rpoX – Sigma 54 modulation protein, ribosome-associated in Cupriavidus metallidurans

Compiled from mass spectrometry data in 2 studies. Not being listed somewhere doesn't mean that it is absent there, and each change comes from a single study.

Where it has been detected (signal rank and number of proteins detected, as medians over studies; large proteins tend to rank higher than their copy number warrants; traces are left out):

cultured cells — no. 580 of 1900 (2 studies, 52 to 1100)

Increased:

copper (24 h) vs untreated — Cupriavidus metallidurans CH34 cells in mineral water — 3.1x (n=3)
copper ions (2 days) vs untreated — Cupriavidus metallidurans CH34 cells in mineral water — 4x (n=3)
copper ions (3 days) vs untreated — Cupriavidus metallidurans CH34 cells in mineral water — quantified only in Cu 3 d (n=3)
copper ions (4 days) vs untreated — Cupriavidus metallidurans CH34 cells in mineral water — quantified only in Cu 4 d (n=3)